Amino acids in 24-hour urine of salt-sensitive adults on a low-sodium Western diet in the DASH-Sodium trial

Participants in the DASH-Sodium feeding trial ate fully provided meals of a typical Western control diet. Each spent 30-day periods at different sodium intakes, and 24-hour urine was collected in the fourth week. This page covers people whose blood pressure rose by more than about 10 mmHg between the low- and high-sodium periods, defined as salt-sensitive, sampled on the low-sodium diet. A targeted LC-MS/MS panel measured free amino acids and related amines.

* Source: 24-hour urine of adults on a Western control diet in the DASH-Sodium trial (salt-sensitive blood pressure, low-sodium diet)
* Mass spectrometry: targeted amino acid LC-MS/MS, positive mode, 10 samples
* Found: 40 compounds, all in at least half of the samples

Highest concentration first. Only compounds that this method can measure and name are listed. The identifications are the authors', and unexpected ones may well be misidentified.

1. 1-Methylhistidine [seen in 9 of 10]
2. Glycine
3. Histidine
4. Taurine
5. 3-Methylhistidine [seen in 9 of 10]
6. Glutamine
7. Ethanolamine [seen in 9 of 10]
8. Alanine
9. Serine
10. beta-Alanine [seen in 9 of 10]
11. Cystathionine [seen in 6 of 10]
12. Threonine
13. Asparagine
14. Lysine [seen in 6 of 10]
15. Tyrosine
16. 3-Aminoisobutyric acid
17. Tryptophan
18. Anserine [seen in 9 of 10]
19. Phenylalanine
20. 2-Aminoadipic acid
21. Valine
22. Leucine
23. Carnosine [seen in 9 of 10]
24. Proline
25. Glutamic acid
26. Cystine [seen in 7 of 10]
27. Isoleucine
28. Methionine
29. Arginine [seen in 7 of 10]
30. Phosphoethanolamine [seen in 9 of 10]
31. 2-Aminobutyric acid
32. Citrulline [seen in 7 of 10]
33. Ornithine [seen in 6 of 10]
34. Hydroxyproline [seen in 7 of 10]
35. 4-Aminobutyric acid [seen in 7 of 10]
36. Aspartic acid [seen in 8 of 10]
37. Hydroxylysine [seen in 6 of 10]
38. allo-Isoleucine [seen in 8 of 10]
39. Homocystine [seen in 6 of 10]
40. Sarcosine [seen in 5 of 10]

1-Methylhistidine, glycine, histidine and taurine are the most abundant, as is typical of human urine. 1-Methylhistidine and 3-methylhistidine mainly reflect meat intake (dietary anserine) and muscle protein turnover, so their levels depend partly on diet. Because the 1- and 3-methylhistidine isomers are often named inconsistently across laboratories, their assignment should be read with care.